**Proteome of NIH3T3 cells transformed by Erk1 R84S versus cells expressing wild-type Erk1, day 3 after plating**

Erk1 R84S is an intrinsically active, autophosphorylating variant of human Erk1 that transforms NIH3T3 mouse fibroblasts. A focus-derived R84S line was compared with a G418-selected pool expressing wild-type human Erk1. Both were harvested three days after plating from frozen stocks.

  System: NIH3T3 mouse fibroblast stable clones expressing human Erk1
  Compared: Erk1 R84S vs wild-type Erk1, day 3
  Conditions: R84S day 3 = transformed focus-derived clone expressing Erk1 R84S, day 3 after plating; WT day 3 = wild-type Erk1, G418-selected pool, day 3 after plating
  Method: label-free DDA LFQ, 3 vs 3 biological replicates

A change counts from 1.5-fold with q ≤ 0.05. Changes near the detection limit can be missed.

Of 4904 proteins tested, 55 were higher and 53 lower in “R84S day 3” than in “WT day 3”.

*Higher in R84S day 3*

| Symbol | Accession | Description | Fold | Consistent replicates |
| --- | --- | --- | --- | --- |
| Upp1 | P52624 | Uridine phosphorylase 1 | 16-fold | 3/3 |
| Melk | Q61846 | Maternal embryonic leucine zipper kinase | 7.6-fold | 2/2 |
| Aurka | P97477 | Aurora kinase A | 4.2-fold | 3/3 |
| Plk1 | Q07832 | Serine/threonine-protein kinase PLK1 | 3.5-fold | 3/3 |
| Hmga2 | P52927 | High mobility group protein HMGI-C | 3.3-fold | 3/3 |
| Arhgap22 | Q8BL80 | Rho GTPase-activating protein 22 | 3-fold | 3/3 |
| Gtse1 | Q8R080 | G2 and S phase-expressed protein 1 | 2.9-fold | 3/3 |
| Kif20a | P97329 | Kinesin-like protein KIF20A | 2.9-fold | 3/3 |
| Spp1 | P10923 | Osteopontin | 2.9-fold | 3/3 |
| Slc30a4 | O35149 | Probable proton-coupled zinc antiporter SLC30A4 | 2.8-fold | 3/3 |
| Cdca8 | Q8BHX3 | Borealin | 2.8-fold | 3/3 |
| Rbpms | Q9WVB0 | RNA-binding protein with multiple splicing | 2.6-fold | 3/3 |
| Gsdme | Q9Z2D3 | Gasdermin-E | 2.5-fold | 3/3 |
| Grpel2 | O88396 | GrpE protein homolog 2, mitochondrial | 2.4-fold | 3/3 |
| Ifi202 | Q9R002 | Interferon-activable protein 202 | 2.4-fold | 3/3 |
| Stard4 | Q99JV5 | StAR-related lipid transfer protein 4 | 2.4-fold | 3/3 |
| Gramd4 | Q8CB44 | GRAM domain-containing protein 4 | 2.3-fold | 3/3 |
| Sod3 | O09164 | Extracellular superoxide dismutase [Cu-Zn] | 2.3-fold | 3/3 |
| Osbpl3 | Q9DBS9 | Oxysterol-binding protein-related protein 3 | 2.3-fold | 3/3 |
| Ccnd1 | P25322 | G1/S-specific cyclin-D1 | 2.3-fold | 3/3 |
| Cyth3 | O08967 | Cytohesin-3 | 2.3-fold | 3/3 |
| Anln | Q8K298 | Anillin | 2.2-fold | 3/3 |
| Vcan | Q62059 | Versican core protein | 2.2-fold | 3/3 |
| Ctsl | P06797 | Procathepsin L | 2.2-fold | 3/3 |
| Aurkb | O70126 | Aurora kinase B | 2.2-fold | 3/3 |
| Uhrf1 | Q8VDF2 | E3 ubiquitin-protein ligase UHRF1 | 2.1-fold | 3/3 |
| Rbpj | P31266 | Recombining binding protein suppressor of hairless | 2.1-fold | 3/3 |
| Tes | P47226 | Testin | 2-fold | 3/3 |
| Pomp | Q9CQT5 | Proteasome maturation protein | 2-fold | 3/3 |
| Hmga1 | P17095 | High mobility group protein HMG-I/HMG-Y | 2-fold | 3/3 |
| Lamb1 | P02469 | Laminin subunit beta-1 | 1.9-fold | 3/3 |
| Epha2 | Q03145 | Ephrin type-A receptor 2 | 1.9-fold | 3/3 |
| Rbm3 | O89086 | RNA-binding protein 3 | 1.9-fold | 3/3 |
| Angptl2 | Q9R045 | Angiopoietin-related protein 2 | 1.9-fold | 3/3 |
| Msmo1 | Q9CRA4 | Methylsterol monooxygenase 1 | 1.9-fold | 3/3 |
| Ube2c | Q9D1C1 | Ubiquitin-conjugating enzyme E2 C | 1.9-fold | 3/3 |
| Eps8 | Q08509 | Epidermal growth factor receptor kinase substrate 8 | 1.8-fold | 3/3 |
| Kif11 | Q6P9P6 | Kinesin-like protein KIF11 | 1.8-fold | 3/3 |
| Dab2 | P98078 | Disabled homolog 2 | 1.8-fold | 3/3 |
| Hspa4l | P48722 | Heat shock 70 kDa protein 4L | 1.8-fold | 3/3 |
| Rrm2 | P11157 | Ribonucleoside-diphosphate reductase subunit M2 | 1.8-fold | 3/3 |
| Ankh | Q9JHZ2 | Mineralization regulator ANKH | 1.8-fold | 3/3 |
| Parvb | Q9ES46 | Beta-parvin | 1.8-fold | 3/3 |
| Cdk1 | P11440 | Cyclin-dependent kinase 1 | 1.8-fold | 3/3 |
| Prc1 | Q99K43 | Protein regulator of cytokinesis 1 | 1.8-fold | 3/3 |
| Gsto1 | O09131 | Glutathione S-transferase omega-1 | 1.8-fold | 3/3 |
| Hmgb3 | O54879 | High mobility group protein B3 | 1.7-fold | 3/3 |
| Hnrnpa0 | Q9CX86 | Heterogeneous nuclear ribonucleoprotein A0 | 1.7-fold | 3/3 |
| Tjp2 | Q9Z0U1 | Tight junction protein 2 | 1.6-fold | 3/3 |
| Ldha | P06151 | L-lactate dehydrogenase A chain | 1.6-fold | 3/3 |
| Kif2c | Q922S8 | Kinesin-like protein KIF2C | 1.6-fold | 3/3 |
| Anp32e | P97822 | Acidic leucine-rich nuclear phosphoprotein 32 family member E | 1.5-fold | 3/3 |
| Rrm1 | P07742 | Ribonucleoside-diphosphate reductase large subunit | 1.5-fold | 3/3 |
| Slc25a24 | Q8BMD8 | Mitochondrial adenyl nucleotide antiporter SLC25A24 | 1.5-fold | 3/3 |
| Fdps | Q920E5 | Farnesyl pyrophosphate synthase | 1.5-fold | 3/3 |

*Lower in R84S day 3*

| Symbol | Protein id | Protein | Fold | Consistent replicates |
| --- | --- | --- | --- | --- |
| Col11a1 | Q61245 | Collagen alpha-1(XI) chain | 8.4-fold | 3/3 |
| Ablim1 | Q8K4G5 | Actin-binding LIM protein 1 | 5.5-fold | 3/3 |
| Lpl | P11152 | Lipoprotein lipase | 4-fold | 3/3 |
| Slc7a2 | P18581 | Cationic amino acid transporter 2 | 3.5-fold | 3/3 |
| Acta2/Actg2 | P62737 | Actin, aortic smooth muscle | 3.4-fold | 3/3 |
| Lgr4 | A2ARI4 | Leucine-rich repeat-containing G-protein coupled receptor 4 | 3.4-fold | 3/3 |
| Niban1 | Q3UW53 | Protein Niban 1 | 3.2-fold | 2/2 |
| Col5a2 | Q3U962 | Collagen alpha-2(V) chain | 2.9-fold | 3/3 |
| Sema3c | Q62181 | Semaphorin-3C | 2.8-fold | 3/3 |
| Amdhd2 | Q8JZV7 | N-acetylglucosamine-6-phosphate deacetylase | 2.7-fold | 3/3 |
| Serpinb1a | Q9D154 | Leukocyte elastase inhibitor A | 2.6-fold | 3/3 |
| Tor3a | Q9ER38 | Torsin-3A | 2.5-fold | 3/3 |
| Pycr1 | Q922W5 | Pyrroline-5-carboxylate reductase 1, mitochondrial | 2.5-fold | 3/3 |
| Copz2 | Q9JHH9 | Coatomer subunit zeta-2 | 2.5-fold | 3/3 |
| Col1a1 | P11087 | Collagen alpha-1(I) chain | 2.5-fold | 3/3 |
| Gsta4 | P24472 | Glutathione S-transferase A4 | 2.5-fold | 3/3 |
| Sox6 | P40645 | Transcription factor SOX-6 | 2.4-fold | 2/2 |
| Gamt | O35969 | Guanidinoacetate N-methyltransferase | 2.4-fold | 3/3 |
| Col5a1 | O88207 | Collagen alpha-1(V) chain | 2.3-fold | 3/3 |
| Cd82 | P40237 | CD82 antigen | 2.2-fold | 3/3 |
| Vil1 | Q62468 | Villin-1 | 2.2-fold | 3/3 |
| Serpine1 | P22777 | Plasminogen activator inhibitor 1 | 2.2-fold | 3/3 |
| Ehbp1 | Q69ZW3 | EH domain-binding protein 1 | 2.2-fold | 3/3 |
| Xpo4 | Q9ESJ0 | Exportin-4 | 2.2-fold | 3/3 |
| Vamp5 | Q9Z2P8 | Vesicle-associated membrane protein 5 | 2.1-fold | 3/3 |
| Lox | P28301 | Protein-lysine 6-oxidase | 2.1-fold | 3/3 |
| Slc44a2 | Q8BY89 | Choline transporter-like protein 2 | 2-fold | 3/3 |
| Ephb3 | P54754 | Ephrin type-B receptor 3 | 2-fold | 3/3 |
| Glipr2 | Q9CYL5 | Golgi-associated plant pathogenesis-related protein 1 | 1.9-fold | 3/3 |
| Cd248 | Q91V98 | Endosialin | 1.9-fold | 3/3 |
| Pcolce | Q61398 | Procollagen C-endopeptidase enhancer 1 | 1.9-fold | 3/3 |
| Rnpep | Q8VCT3 | Aminopeptidase B | 1.8-fold | 3/3 |
| Stk10 | O55098 | Serine/threonine-protein kinase 10 | 1.8-fold | 3/3 |
| Pld3 | O35405 | 5'-3' exonuclease PLD3 | 1.8-fold | 3/3 |
| Sparc | P07214 | SPARC | 1.8-fold | 3/3 |
| Ncam1 | P13595 | Neural cell adhesion molecule 1 | 1.8-fold | 3/3 |
| Hip1 | Q8VD75 | Huntingtin-interacting protein 1 | 1.7-fold | 3/3 |
| Syvn1 | Q9DBY1 | E3 ubiquitin-protein ligase synoviolin | 1.7-fold | 3/3 |
| Flnc | Q8VHX6 | Filamin-C | 1.7-fold | 3/3 |
| Tspan4 | Q9DCK3 | Tetraspanin-4 | 1.7-fold | 3/3 |
| Gas1 | Q01721 | Growth arrest-specific protein 1 | 1.7-fold | 3/3 |
| Cnpy2 | Q9QXT0 | Protein canopy homolog 2 | 1.7-fold | 3/3 |
| Papss2 | O88428 | Bifunctional 3'-phosphoadenosine 5'-phosphosulfate synthase 2 | 1.6-fold | 3/3 |
| Acadm | P45952 | Medium-chain specific acyl-CoA dehydrogenase, mitochondrial | 1.6-fold | 3/3 |
| Palld | Q9ET54 | Palladin | 1.6-fold | 3/3 |
| Gmppa | Q922H4 | Mannose-1-phosphate guanylyltransferase regulatory subunit alpha | 1.6-fold | 3/3 |
| Col1a2 | Q01149 | Collagen alpha-2(I) chain | 1.6-fold | 3/3 |
| Fkbp9 | Q9Z247 | Peptidyl-prolyl cis-trans isomerase FKBP9 | 1.6-fold | 3/3 |
| Zyx | Q62523 | Zyxin | 1.6-fold | 3/3 |
| Hexb | P20060 | Beta-hexosaminidase subunit beta | 1.5-fold | 3/3 |
| Acyp1 | P56376 | Acylphosphatase-1 | 1.5-fold | 3/3 |
| Gmppb | Q8BTZ7 | Mannose-1-phosphate guanylyltransferase catalytic subunit beta | 1.5-fold | 3/3 |
| Gltp | Q9JL62 | Glycolipid transfer protein | 1.5-fold | 3/3 |

Uridine phosphorylase 1 is strongly raised, as are mitotic kinases (Aurora A, Aurora B, Plk1, Melk) and Hmga2. Matrix proteins typical of fibroblasts are lower, including several collagens, lysyl oxidase, SPARC and PAI-1 (Serpine1). The mutant line derives from a single transformed focus while the control is a pool, but R84H-transformed cells show much the same changes.